Title: STF2 – Stf2p in Candida albicans [A0A1D8PG09]

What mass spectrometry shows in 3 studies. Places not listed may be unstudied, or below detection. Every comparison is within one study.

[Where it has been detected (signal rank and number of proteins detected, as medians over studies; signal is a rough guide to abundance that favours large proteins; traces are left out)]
- cultured cells  no. 1300 of 3900 (2 studies, 710 to 2000)
- bone marrow-derived macrophages (Mus musculus with Candida albicans)  no. 3800 of 9300 (1 study)

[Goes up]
- gid4 deletion vs wild type, 60 min copper stress [Candida albicans cells]: 3× (n=2)

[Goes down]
- Lee medium vs YNB minimal medium [Candida albicans SC5314 cells]: 6.1× (n=4)
- Spider medium vs YNB minimal medium [Candida albicans SC5314 cells]: 6.1× (n=4)